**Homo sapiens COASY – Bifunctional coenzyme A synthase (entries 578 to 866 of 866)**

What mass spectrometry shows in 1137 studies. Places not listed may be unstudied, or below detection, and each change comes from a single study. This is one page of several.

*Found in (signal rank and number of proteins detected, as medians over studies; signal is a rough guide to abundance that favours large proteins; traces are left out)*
  skin mast cells: rank 2000 of 2900 (1 study)
  RC-K8 cells: rank 3300 of 7800 (1 study)
  urothelial cells: rank 3200 of 7500 (1 study)
  aortic endothelial cells: rank 3500 of 8600 (1 study)
  HMEC-1 cells: rank 2200 of 3300 (1 study)
  OCI-Ly1 cells: rank 3400 of 7900 (1 study)
  Jurkat cells: rank 3000 of 6500 (11 studies, middle half 2400 to 3900)
  sensorimotor cortex: rank 2100 of 3200 (1 study)
  ileum: rank 2300 of 3500 (1 study)
  KARPAS-45 cells: rank 2200 of 3400 (1 study)
  mammary epithelial and breast cancer cell lines: rank 2500 of 4300 (1 study)
  SNU-C5 cells: rank 3400 of 8000 (1 study)
  cardiac endothelial cells: rank 3500 of 8400 (1 study)
  olfactory mucosa: rank 2200 of 3300 (1 study)
  MUTZ-3 cells: rank 2500 of 4200 (1 study)
  endothelial colony forming cells: rank 3500 of 8300 (1 study)
  iPSC-derived neural cells: rank 3500 of 8300 (1 study)
  luminal progenitor cells: rank 2900 of 5800 (1 study)
  MRC-5 cells (Homo sapiens with Simian adenovirus Y25 with Severe acute respiratory syndrome coronavirus 2): rank 2900 of 5900 (1 study)
  peripheral blood leukocytes: rank 2400 of 4100 (1 study)
  IGROV1 cells: rank 2800 of 5200 (1 study)
  MRC-5 cells: rank 2600 of 4700 (2 studies, 2300 to 2900)
  MOLT-16 cells: rank 2200 of 3400 (1 study)
  RPTEC/TERT1 cells: rank 2400 of 4000 (1 study)
  HFFF-TERT fibroblasts (Homo sapiens with Human betaherpesvirus 5): rank 3400 of 7800 (1 study)
  placental villi: rank 2200 of 3200 (1 study)
  LPS141 cells: rank 3200 of 6600 (1 study)
  SK-N-SH cells (Homo sapiens with West Nile virus): rank 2200 of 3200 (1 study)
  honeycomb cyst airway: rank 2300 of 3500 (1 study)
  SH-SY5Y cells: rank 3400 of 7500 (12 studies, middle half 2700 to 3800)
  iPSC-derived dopaminergic neurons: rank 3700 of 8800 (1 study)
  ACHN cells: rank 2300 of 3400 (1 study)
  RH36 cells: rank 2600 of 4300 (1 study)
  HBEC3-KT cells: rank 2700 of 4600 (1 study)
  iPSC-derived myoblasts: rank 3000 of 5700 (1 study)
  Hep3B2.1-7 cells: rank 3200 of 6600 (1 study)
  skin-derived mast cells: rank 2500 of 4100 (1 study)
  H9 embryonic stem cells: rank 2700 of 4600 (1 study)
  proximal tubular epithelial cells: rank 3200 of 6400 (1 study)
  iPSC-derived cardiomyocyte differentiation culture: rank 2600 of 4400 (1 study)
  fibroblasts: rank 3100 of 6000 (4 studies, 2100 to 5000)
  coronary artery endothelial cells: rank 2800 of 4800 (2 studies, 2700 to 2800)
  fibroblasts (Homo sapiens with human cytomegalovirus): rank 3300 of 6600 (1 study)
  iPSC-derived cardiomyocytes: rank 3300 of 6500 (3 studies, 2900 to 3500)
  ERα-CALUX cells: rank 2800 of 4700 (1 study)
  kidney organoids: rank 2500 of 3800 (2 studies, 2200 to 2800)
  HFFF-TERT fibroblasts: rank 3400 of 6900 (2 studies, 2900 to 3800)
  HFF-1 cells (Homo sapiens with Human betaherpesvirus 5): rank 2900 of 5100 (1 study)
  AC16 cells (Homo sapiens with Severe acute respiratory syndrome coronavirus 2): rank 2700 of 4400 (1 study)
  intermediate monocytes: rank 2600 of 4100 (1 study)
  nasal mucosa: rank 2600 of 4000 (1 study)
  embryonic stem cells: rank 3500 of 7200 (5 studies, 2300 to 3700)
  D283 Med cells: rank 4000 of 9600 (1 study)
  acute myeloid leukemia cells: rank 2700 of 4300 (1 study)
  monocyte-derived mature dendritic cells: rank 2600 of 3900 (1 study)
  retinal pigment epithelium: rank 3500 of 7100 (1 study)
  pluripotent stem cells: rank 3100 of 5600 (1 study)
  synovial membrane: rank 3400 of 7000 (1 study)
  LM2 cells: rank 3500 of 7400 (1 study)
  NALM-6 cells: rank 3700 of 8100 (1 study)
  WM239A cells: rank 3500 of 7200 (1 study)
  cervical squamous cell carcinoma cells: rank 3300 of 6300 (1 study)
  NT2-D1 cells: rank 2900 of 4800 (1 study)
  OV81.2 cells: rank 3500 of 7200 (1 study)
  blood outgrowth endothelial cells: rank 3800 of 8300 (1 study)
  hTERT RPE-1 cells: rank 3700 of 7800 (2 studies, 2400 to 4900)
  iPSC-derived midbrain dopaminergic neurons: rank 3400 of 6800 (2 studies, 2400 to 4400)
  HFFF-TERT fibroblasts (Homo sapiens with Vaccinia virus): rank 3500 of 6900 (2 studies, 3100 to 3900)
  cardiac fibroblasts: rank 2600 of 3900 (1 study)
  iPSC-derived macrophages: rank 2800 of 4500 (4 studies, 1800 to 3300)
  BT-20 cells: rank 3300 of 6000 (2 studies, 1700 to 4800)
  astrocytes (Homo sapiens with Human immunodeficiency virus 1 with Severe acute respiratory syndrome coronavirus 2): rank 3100 of 5600 (1 study)
  iPSC-derived microglia: rank 3400 of 6700 (2 studies, 2500 to 4400)
  OVCAR-3 cells: rank 3900 of 8700 (2 studies, 3000 to 4800)
  astrocytes (Homo sapiens with Severe acute respiratory syndrome coronavirus 2): rank 3100 of 5600 (1 study)
  induced neurons: rank 3700 of 7600 (3 studies, 1800 to 4200)
  bone marrow mesenchymal stem cells: rank 3100 of 5500 (2 studies, 2000 to 4300)
  bronchial epithelial cells (Homo sapiens with Severe acute respiratory syndrome-related coronavirus): rank 3100 of 5400 (1 study)
  brain organoids (Homo sapiens with Oropouche virus): rank 3100 of 5200 (1 study)
  bronchial epithelial cells: rank 3100 of 5500 (1 study)
  embryoid bodies: rank 3600 of 7200 (1 study)
  CaOV3 cells: rank 3000 of 5000 (1 study)
  pleura: rank 3200 of 5500 (1 study)
  OKF6/TERT1 cells: rank 2800 of 4100 (1 study)
  C-28/I2 cells: rank 2600 of 3800 (1 study)
  iPSC-derived neuronal cells: rank 3800 of 7600 (1 study)
  giant cell tumor of bone cells: rank 3600 of 7000 (1 study)
  metastatic pancreatic ductal adenocarcinoma tumor: rank 3600 of 7000 (1 study)
  endometrium: rank 2700 of 4000 (1 study)
  blastocyst: rank 3400 of 5800 (1 study)
  1BR3-hTERT cells: rank 3800 of 7400 (1 study)
  LNCaP AI cells: rank 3700 of 6700 (1 study)
  iPSC-derived astrocytes (Homo sapiens with JC polyomavirus): rank 3900 of 7600 (1 study)
  MDA-MB-231-LM2 cells: rank 3400 of 5600 (1 study)
  SK-MEL-239 cells: rank 3100 of 4700 (1 study)
  iPSC-derived midbrain progenitor cells: rank 3700 of 6700 (1 study)
  SNU-423 cells: rank 3700 of 6600 (1 study)
  MFM223 and MDA-MB-231 cells: rank 3800 of 6900 (1 study)
  UM-UC-3 cells: rank 3300 of 5200 (1 study)
  mammary xenograft tumor (Homo sapiens with Mus musculus): rank 4200 of 8100 (1 study)
  neural progenitor cells: rank 3900 of 7300 (3 studies, 2600 to 4800)
  A549-hACE2 cells: rank 3800 of 6700 (1 study)
  differentiated neural progenitor cells: rank 3600 of 5900 (1 study)
  bronchial epithelial cells (Homo sapiens with Severe acute respiratory syndrome coronavirus 2): rank 3400 of 5400 (1 study)
  ARPE-19 cells: rank 3800 of 6600 (2 studies, 2100 to 5500)
  A549-hACE2 cells (Homo sapiens with Severe acute respiratory syndrome coronavirus 2): rank 3900 of 6700 (1 study)
  Hs 578T cells: rank 3600 of 5800 (1 study)
  HFFF-TERT fibroblasts (Homo sapiens with human cytomegalovirus): rank 3700 of 5800 (1 study)
  AGS cells: rank 3500 of 5300 (3 studies, 610 to 3500)
  MAST109 cells: rank 4700 of 8700 (1 study)
  K029A cells: rank 4100 of 6600 (1 study)
  GSC456 glioblastoma stem cells: rank 4300 of 7000 (1 study)
  stem cell-derived cerebral organoids: rank 3800 of 5600 (1 study)
  PEO1 cells: rank 4100 of 6300 (1 study)
  MEL202 R625G-DEG cells: rank 4600 of 7900 (1 study)
  osteoblasts: rank 4400 of 7100 (1 study)
  TEX cells: rank 4300 of 6800 (1 study)
  Mast97 cells: rank 4900 of 8700 (1 study)
  N/TERT-1 keratinocytes: rank 4300 of 6900 (1 study)
  THP-1 macrophages (Homo sapiens with Vaccinia virus): rank 4500 of 7200 (1 study)
  HFFF2 cells: rank 4300 of 6700 (1 study)
  HFFF2 cells (Homo sapiens with Human betaherpesvirus 5): rank 4400 of 6800 (1 study)
  cultured breast cell line: rank 4500 of 6900 (1 study)
  valve interstitial cells: rank 4700 of 7600 (1 study)
  KBM-7 cells: rank 4800 of 7500 (1 study)
  KCNR cells: rank 5300 of 8700 (1 study)
  fibroblasts (Homo sapiens with Murine respirovirus): rank 5000 of 7300 (1 study)
  OV231 cells: rank 5000 of 7200 (1 study)
  neural stem cells: rank 5500 of 8400 (2 studies, 4600 to 6300)

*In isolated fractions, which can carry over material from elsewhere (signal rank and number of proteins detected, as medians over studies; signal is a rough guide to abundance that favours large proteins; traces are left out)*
  K562 cells, mitochondria soluble fraction: rank 260 of 2200 (1 study)
  kidney tubulointerstitium, extracellular matrix-enriched fraction: rank 420 of 1500 (1 study)
  HEK293T cells, mitochondria: rank 600 of 2700 (1 study)
  U2OS cells, mitochondria-enriched membranes: rank 780 of 3900 (1 study)
  naive pluripotent stem cells, chromatin: rank 970 of 5600 (1 study)
  seminal plasma, extracellular vesicles: rank 640 of 2200 (1 study)
  MM.1S cells, cell surface: rank 730 of 2900 (1 study)
  angular gyrus, sarkosyl-insoluble fraction: rank 1200 of 7500 (1 study)
  HEK293 cells, cytosol: rank 860 of 3500 (1 study)
  AMO-1 cells, cell surface: rank 850 of 3300 (1 study)
  fibroblasts, mitochondria-enriched membranes: rank 830 of 3100 (1 study)
  virions (Zaire ebolavirus with Homo sapiens): rank 970 of 3300 (1 study)
  angular gyrus, Sarkosyl-soluble fraction: rank 1100 of 4000 (1 study)
  RPMI 8226 cells, cell surface: rank 1000 of 3400 (1 study)
  cerebral cortex, microvessels: rank 1300 of 6100 (1 study)
  16HBE14o- cells, microvesicles: rank 1100 of 3800 (1 study)
  HEK293 cells, soluble fraction: rank 1200 of 4300 (1 study)
  MDA-MB-231 cells, cytosol: rank 1200 of 4200 (1 study)
  IMR-90 cells, soluble fraction: rank 1600 of 7100 (1 study)
  spinal cord, synaptoneurosomes: rank 1600 of 5500 (1 study)
  HEK293F cells, cytoplasm: rank 1700 of 5700 (1 study)
  engineered vascular tissue, soluble extract: rank 2100 of 8100 (1 study)
  engineered vascular tissue, ECM-enriched extract (guanidine): rank 2100 of 7800 (1 study)

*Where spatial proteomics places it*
  cytosol: U2OS cells, Flp-In 293 cells, SGBS adipocytes, SGBS preadipocytes, iNeurons, HaCaT cells, A549 cells

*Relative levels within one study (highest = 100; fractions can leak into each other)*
  T47D cells 100, MDA-MB-157 cells 40, HCC38 cells 37, BT-20 cells 33, down to HCC1143 cells 24
  hepatocytes 100, Kupffer cells 23, liver sinusoidal endothelial cells 10, hepatic stellate cells 9
  foreskin fibroblasts 100, induced pluripotent stem cells 69, embryoid bodies 57
  HT-29 cells 100, RKO cells 57, induced pluripotent stem cells 54
  T47D cells 100, MDA-MB-415 cells 81, HCC1937 cells 38, BT-20 cells 18, down to MCF7 cells 6
  OCI-AML2 cells 100, THP-1 cells 87, MV4-11 cells 82, HL-60 cells 81, down to SD-1 cells 38
  TT cells 100, KYSE-270 cells 57, COR-L24 cells 52, SU.86.86 cells 25
  NUGC cells 100, MKN cells 35, HFE cells 32
  CAL-33 cells 100, SK-N-AS cells 46, HEK293T cells 35, Jurkat cells 16
  PLC/PRF/5 cells 100, HepG2 cells 87, Hep3B cells 80, SNU-387 cells 76, down to HLE cells 23
  A431 cells 100, SK-MEL-2 cells 76, K562 cells 75, NCI-H2030 cells 53, down to SK-MEL-147 cells 27
  Panc 10.05 cells 100, MIA PaCa-2 cells 51, SW1990 cells 35, HPAC cells 28, down to PANC-1 cells 16
  PLC/PRF/5 cells 100, HepG2 cells 87, Hep3B cells 80, SNU-387 cells 75, down to HLE cells 23
  NCI-H1437 cells culture medium 100, NCI-H1975 cells culture medium 68, NCI-H23 cells culture medium 30
  ES-2 cells 100, SK-OV-3 cells 98, NIH:OVCAR-3 cells 68, JHOC-5 cells 64, down to A2780 cells 30
  gastric tumor tissue 100, gastric tumor tissue immune cells 39, gastric tumor stroma 31
  fractions of MDA-MB-231 cells: small extracellular vesicles 100, motile vesicles 97, blebbisomes 64, large extracellular vesicles 38

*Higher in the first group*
  human ASC/TERT1 adipose-derived mesenchymal stem cells carrying an empty vector; osteogenic induction for 14 days vs growth medium (day 0), mock control cells: 1.6× (n=3)
  human ASC/TERT1 adipose-derived mesenchymal stem cells carrying a control shRNA vector; osteogenic induction for 14 days vs growth medium (day 0), control shRNA cells: 1.6× (n=3)
  human BT-549 breast cancer cells vs human MCF-10A breast epithelial cells; BT-549 triple-negative breast cancer cells vs non-tumorigenic MCF-10A cells: 1.8× (n=9)
  human Calu-3 cells; SARS-CoV-2 infection (24 h) vs mock: 1.5× (n=3)
  chronically stimulated human primary CD8+ T cells expanded in culture; TWS119 (7 µmol/L) vs DMSO: 1.7× (n=3)
  cultured human cells; FBL knockdown vs scrambled control, 96 h: 1.4× (n=3)
  normal human dermal fibroblasts cultured in vitro; conversion into adipocyte-like cells vs non-converted fibroblasts: 3.4× (n=6)
  human neocortex-derived neuroepithelial stem cell cultures; 30 days of differentiation vs undifferentiated stem cells: 2.4× (n=3)
  human neocortex-derived neuroepithelial stem cell cultures; 60 days of differentiation vs undifferentiated stem cells: 2.7× (n=3)
  human neocortex-derived neuroepithelial stem cell cultures; 90 days of differentiation vs undifferentiated stem cells: 3.2× (n=3)
  human neocortex-derived neuroepithelial stem cell cultures; 120 days of differentiation vs undifferentiated stem cells: 2.5× (n=2)
  human HCC827 lung adenocarcinoma cells; gefitinib-resistant HCC827/GR vs parental HCC827: 1.6× (n=3)
  human HEK293T cells; MG132 vs DMSO in cysteine-free medium: 2.5× (n=4)
  human induced pluripotent stem cells undergoing hepatogenic differentiation; day 12 of hepatogenic differentiation vs day 0 undifferentiated: 1.5× (n=4)
  human induced pluripotent stem cells undergoing hepatogenic differentiation; day 12 of HC3X differentiation vs day 0 undifferentiated: 2.4× (n=4)
  human induced pluripotent stem cells undergoing hepatogenic differentiation; day 20 of HC3X differentiation vs day 0 undifferentiated: 2.4× (n=4)
  human HT-1080 fibrosarcoma cells; miR-940 overexpression vs control pre-miR transfection: 1.8× (n=4)
  human Huh7.5 hepatoma cells transduced with lentivirus; Zika virus infection vs mock, in empty-vector control cells: 1.6× (n=4)
  human Huh7.5 hepatoma cells transduced with lentivirus; dengue virus 2 infection vs mock, in empty-vector control cells: 1.5× (n=5)
  NP-40-insoluble fraction of human IMR90 lung fibroblasts; replicative senescent vs proliferative: 1.6× (n=4)
  induced hepatocytes differentiated from human iPSCs in culture vs human induced pluripotent stem cells; induced hepatocytes vs iPSCs, both control: 1.6× (n=5)
  human iPSC-derived cells carrying doxycycline-inducible NGN2, cultured feeder-free; day 7 of neuronal induction vs undifferentiated iPSCs: 1.6× (n=3)
  human iPSC-derived cells carrying doxycycline-inducible NGN2, cultured feeder-free; day 14 of neuronal induction vs undifferentiated iPSCs: 1.6× (n=3)
  human induced pluripotent stem cells differentiated into keratinocytes in culture; day 17 of differentiation vs day 0: 1.9× (n=5)
  human Ff-I01 iPSCs differentiated into hepatocyte-like cells in 2D culture; day 21 of differentiation vs day 0 iPSCs: 1.8× (n=3)
  human K029A melanoma cells; chronic BRAF-inhibitor resistant vs parental, both DMSO-treated: 1.4× (n=3)
  fresh-frozen tumour tissue from patients with liver or bile duct cancers; hepatocellular carcinoma vs intrahepatic cholangiocarcinoma on normal liver: 2.3× (n=6)
  human MCF7 breast cancer cells; long-term estrogen deprivation vs parental regular medium: 1.5× (n=3)
  human MDA-MB-231 breast cancer cells vs human MCF-10A breast epithelial cells; MDA-MB-231 triple-negative breast cancer cells vs non-tumorigenic MCF-10A cells: 1.8× (n=9)
  human NCI-H510 small cell lung cancer cells with doxycycline-inducible ONECUT2; ONECUT2 induction with doxycycline vs uninduced: 1.5× (n=4)
  pancreatic cells differentiated in vitro from human embryonic stem cell line HUES8; day 59 duct-like organoids vs day 13 pancreatic progenitors: 1.4× (n=3)
  human ReNcell neural stem cells differentiated into neurons; day 8 vs day 0 of neuronal induction, 2D culture: 1.6× (n=2)
  human ReNcell neural stem cells differentiated into neurons; day 8 vs day 0 of neuronal induction, 3D culture: 1.6× (n=2)
  human ReNcell neural stem cells differentiated into neurons; day 18 vs day 0 of neuronal induction, 3D culture: 1.8× (n=2)
  human RPE1 cells arrested in G1 with palbociclib; palbociclib alone (enlarged) vs palbociclib plus Torin1 for 6 days: 1.4× (n=3)
  human SH-SY5Y neuroblastoma cells; retinoic acid (7 days) vs vehicle: 1.9× (n=3)
  sonicate fluid from arthroplasty components removed at revision surgery from people; periprosthetic joint infection vs non-infectious arthroplasty failure: 1.6× (n=24)
  human naive pluripotent stem cells differentiated in 2D culture toward trophectoderm; 2% DMSO vs N2B27 medium without DMSO: 1.5×
  tissue-engineered human veins; reconditioning with whole blood vs decellularized: 2.4× (n=15)

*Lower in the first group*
  human 22Rv1 prostate cancer cells vs human RWPE-1 benign prostate epithelial cells; 22Rv1 prostate cancer cells vs benign RWPE-1 cells, both in MEM: 2.2× (n=3)
  human A375 melanoma cells; auranofin vs untreated control: 1.5× (n=3)
  human A375 melanoma cells; gemcitabine (20 nM, 24 h) vs untreated: 1.6× (n=3)
  primary B cells isolated from human peripheral blood and cultured; EBV infection (4 days) vs uninfected: 1.4× (n=3)
  primary B cells isolated from human peripheral blood and cultured; EBV infection (7 days) vs uninfected: 1.4× (n=3)
  human CRL-1620 brain cancer cells; Plasmax vs EMEM culture medium: 1.8× (n=3)
  microdissected parenchymal regions of pancreas from pancreatic ductal adenocarcinoma patients; neoplastic parenchyma vs histologically healthy acinar parenchyma: 1.6× (n=9)
  laser-microdissected epithelial cells from human fallopian tube lesions and high-grade serous carcinoma; STIL vs FOXJ1-negative epithelium: 1.8× (n=8)
  laser-microdissected epithelial cells from human fallopian tube lesions and high-grade serous carcinoma; p53 signature vs FOXJ1-negative epithelium: 1.6× (n=5)
  laser-microdissected epithelial cells from human fallopian tube lesions and high-grade serous carcinoma; invasive carcinoma vs FOXJ1-negative epithelium: 1.8× (n=6)
  human HEK293 cells; MRPS31 knockout vs wild type: 2.2× (n=4)
  human HEK293 cells; MVO26630 (AEP inhibitor, 24 h) vs untreated: 1.5× (n=3)
  human HEK293T cells; chronic heat stress 39 °C for 4 days vs 37 °C, Hsp90α knockout: 1.5× (n=3)
  human HT-29 colorectal adenocarcinoma cells; 50 µM mitragynine (24 h) vs DMSO vehicle: 1.5× (n=5)
  human imBMEP-A immortalized bone marrow erythroid progenitor cells; day 7 vs day 0 of differentiation: 1.8× (n=8)
  H9 human embryonic stem cells differentiating into induced neurons by NGN2 induction; day 1 vs day 0 of neuronal differentiation: 1.3× (n=2)
  H9 human embryonic stem cells differentiating into induced neurons by NGN2 induction; day 6 vs day 0 of neuronal differentiation: 1.3× (n=2)
  H9 human embryonic stem cells differentiating into induced neurons by NGN2 induction; day 10 vs day 0 of neuronal differentiation: 1.3× (n=2)
  H9 human embryonic stem cells differentiating into induced neurons by NGN2 induction; day 12 vs day 0 of neuronal differentiation: 1.5× (n=2)
  human iPSC-derived NGN2-induced glial-free excitatory neurons (igNeurons) differentiated from iPSCs; 9 days of differentiation vs undifferentiated iPSCs: 1.8× (n=3)
  human KOLF2.1J iPSCs differentiated into neurons in culture; day 21 of neuronal differentiation vs undifferentiated iPSCs: 1.5× (n=5)
  human KOLF2.1J iPSCs differentiated into neurons in culture; day 28 of neuronal differentiation vs undifferentiated iPSCs: 1.7× (n=5)
  human JMSU1 bladder cancer cells; erdafitinib-resistant vs parental: 1.6× (n=3)
  adjacent non-tumour kidney tissue from patients with chromophobe renal cell carcinoma; chromophobe renal cell carcinoma tumour vs adjacent healthy kidney tissue: 2.2× (n=10)
  liver tissue from patients with hepatocellular carcinoma; hepatocellular carcinoma tumor vs adjacent non-tumor tissue: 1.8× (n=124)
  liver tissue of hepatocellular carcinoma patients; hepatocellular carcinoma tumor vs matched adjacent non-tumor tissue: 2.4× (n=8)
  formalin-fixed paraffin-embedded liver tissue from patients with hepatocellular carcinoma; lymphocyte-rich hepatocellular carcinoma vs adjacent normal tissue: 1.7× (n=13)
  RIPA-soluble protein fraction of human liver tissue; severe alcohol-related hepatitis vs healthy liver: 1.7× (n=11)
  human LNCaP prostate cancer cells grown in 2D culture; apalutamide-resistant vs parental: 1.8× (n=3)
  human LNCaP prostate cancer cells grown as 3D organoids in matrix; bicalutamide-resistant vs parental: 2.3× (n=4)
  human LNCaP prostate cancer cells grown as 3D organoids in matrix; apalutamide-resistant vs parental: 2.7× (n=4)
  human LNCaP prostate cancer cells vs human RWPE-1 benign prostate epithelial cells; LNCaP prostate cancer cells vs benign RWPE-1 cells, both in MEM: 1.6× (n=3)
  serum-free culture medium of human MDA-MB-231 breast cancer cells; palbociclib (7 days) vs DMSO: 1.5× (n=3)
  formalin-fixed paraffin-embedded pancreas tissue from people; pancreatoblastoma vs normal: 2× (n=9)
  formalin-fixed paraffin-embedded pancreas tissue from people; pancreatic ductal adenocarcinoma vs normal: 2× (n=9)
  formalin-fixed paraffin-embedded pancreas tissue from people; pancreatoblastoma vs acinar cell carcinoma: 1.9× (n=10)
  human PaTu-8902 pancreatic cancer cells; 500 nM brequinar (7 days) vs DMSO: 1.4× (n=3)
  human PC3 prostate cancer cells vs human RWPE-1 benign prostate epithelial cells; PC3 prostate cancer cells vs benign RWPE-1 cells, both in MEM: 3.6× (n=3)
  laser-microdissected cells from formalin-fixed prostate tissue of a patient with signet ring cell carcinoma; signet ring carcinoma cells vs non-cancerous epithelial cells: 2.1× (n=3)
  human SH-SY5Y neuroblastoma cells; differentiated vs undifferentiated, wild type: 1.8× (n=3)
  human U1 promonocytic cells latently infected with HIV-1; prostratin vs untreated: 1.3× (n=3)
  human UM-Chor1 chordoma cells expressing Cas9; TBXT-inhibiting DARPin D4 vs control DARPin E3_5, both with non-targeting sgRNA: 1.6× (n=3)

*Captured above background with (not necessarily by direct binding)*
  BioID streptavidin pull-downs of BirA*-GR from human Flp-In T-REx 293 cells vs streptavidin pull-downs of BirA* control from human Flp-In T-REx 293 cells; BirA*-GR pull-down vs BirA* alone, both with dexamethasone: 4.3× (n=2)
  BioID streptavidin pull-downs of BirA*-GR from human Flp-In T-REx 293 cells vs streptavidin pull-downs of BirA* control from human Flp-In T-REx 293 cells; BirA*-GR pull-down vs BirA* alone, both vehicle-treated: 4.9× (n=2)
  streptavidin pull-downs of biotin-labelled proteins from human HEK293 cells expressing mitochondrial matrix-targeted APEX2; MTS-APEX2 labelling pull-down vs negative control: 8.5× (n=3)
  anti-FLAG pull-downs from human HEK293T cells; NUDT5-3xFlag pull-down vs untagged control pull-down: 2.3× (n=3, technical repeats)
  anti-His magnetic bead pull-downs from lysates of human Huh7 cells; His-VHHp62 pull-down vs beads without VHHp62: 2.6× (n=3)
  anti-GFP pull-downs from human U2OS cells; GFP-VPS4a pull-down vs GFP control pull-down: quantified only in VPS4a bait (n=3)

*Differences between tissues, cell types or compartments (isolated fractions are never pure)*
  extracellular vesicles isolated by density gradient from postmortem brain tissue of individuals with Alzheimer's disease; density fraction 4 (endo-lysosomal-enriched EVs) vs fraction 1 (plasma membrane-enriched EVs): 4.2× higher (n=8)
  extracellular vesicles isolated by density gradient from postmortem brain tissue of individuals with Alzheimer's disease; density fraction 8 vs fraction 1: 8.6× higher (n=5)
  Homo sapiens CD4+ T cells; nucleus vs cytosol, resting cells: 2.8× lower (n=3)
  Homo sapiens CD4+ T cells; membrane/organelle fraction vs cytosol, resting cells: 1.4× lower (n=3)
  Homo sapiens cultured cells; nucleus vs cytoplasm in mock-infected cells: 19× lower (n=4)
  Homo sapiens; fibroblasts vs iPSCs: 1.4× higher (n=3)
  Homo sapiens foreskin fibroblasts; nuclear vs cytoplasmic fraction, mock-infected: 7.5× lower (n=3)
  Homo sapiens; tumor cell regions vs cancer-associated fibroblast regions: 3.1× higher (n=3)
  Homo sapiens; HCT116 vs HCT15 cells, both with BSA vehicle: 2.8× lower (n=6)
  Homo sapiens HEK293F cells; nuclear fraction vs cytoplasmic fraction: 3.1× lower (n=4)
  human HEK293T cells expressing cleavable epitope-tagged SEC61b; microsomes vs cell lysate: 1.9× lower (n=3)
  Homo sapiens; hepatic stellate cells vs hepatocytes: 9.9× lower (n=3)
  Homo sapiens; HepG2 cells vs PH5CH hepatocytes: 2× higher (n=3)
  Homo sapiens; HT-29 cells vs iPSCs: 1.8× higher (n=3)
  Homo sapiens; HUVECs vs iPSCs: 1.7× higher (n=3)
  Homo sapiens; KURAMOCHI vs CAOV3 cells: 1.6× higher (n=6)
  Homo sapiens; liver sinusoidal endothelial cells vs hepatocytes: 9.9× lower (n=3)
  Homo sapiens; MCF-7 vs HEK293 cells: 1.8× lower (n=3)
  Homo sapiens trophectoderm stem cells; extracellular vesicles vs whole cell lysate: 1.8× higher (n=6)

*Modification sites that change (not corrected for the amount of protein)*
  S178 phosphorylation (Q13057): human 59M ovarian cancer cells; CT45 siRNA vs control siRNA, carboplatin: quantified only in siCtrl carboplatin (n=4)
  S178 phosphorylation (Q13057): washed blood platelets from healthy adult volunteers; CRP-XL (10 µg/ml, 5 min) vs resting: 1.4× lower (n=5)
  S178 phosphorylation (Q13057): human pancreatic islets from an organ donor; GLP-1 (100 nM) vs buffer with 10 mM glucose: 2.7× lower (n=4)
  S178 phosphorylation (Q13057): human pancreatic islets from an organ donor; semaglutide (100 nM) vs buffer with 10 mM glucose: 3.4× lower (n=4)
  S178 phosphorylation (Q13057): differentiated human SGBS adipocytes at day 12; 2 µM rosiglitazone vs solvent control: 1.6× higher (n=4)
  S178 phosphorylation (Q13057): differentiated human SGBS adipocytes at day 12 vs human SGBS preadipocytes; differentiated adipocytes (solvent) vs preadipocytes: 1.5× higher (n=4)
  S178 phosphorylation (Q13057): human skin-derived mast cells cultured from skin; SCF (8 min) vs untreated: 1.6× higher (n=3)
  S178 phosphorylation (Q13057): human skin-derived mast cells cultured from foreskin tissue; SCF (8 min) vs untreated: 1.6× higher (n=3)
  S183 phosphorylation (Q13057): differentiated human SGBS adipocytes at day 12; 2 µM rosiglitazone vs solvent control: 8.1× higher (n=4)
  S183 phosphorylation (Q13057): human U251 glioblastoma cells; 10 µM ALGERNON (72 h) vs untreated: 4.3× higher (n=4)
  S507 phosphorylation (Q13057): human retinal pigment epithelial cells; USP7 inhibitor (2 h) vs untreated: 1.5× higher (n=3)
  S507 phosphorylation (Q13057): human retinal pigment epithelial cells; USP7 inhibitor (4 h) vs untreated: 1.5× higher (n=2)
  S507 phosphorylation (Q13057): human retinal pigment epithelial cells; okadaic acid vs untreated: 1.3× higher (n=3)